## OsJ_11889 – Translation initiation factor eIF2B subunit delta, Oryza sativa

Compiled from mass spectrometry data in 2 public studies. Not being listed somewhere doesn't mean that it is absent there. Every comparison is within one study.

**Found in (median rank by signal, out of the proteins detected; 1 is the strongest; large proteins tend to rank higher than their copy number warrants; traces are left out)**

- seed — #1100 of 6000 (1 study)
- leaf — #3200 of 7700 (2 studies, 2100 to 4300)

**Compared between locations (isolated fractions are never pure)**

- Oryza sativa; seed vs leaf: 2.5-fold higher (n=3)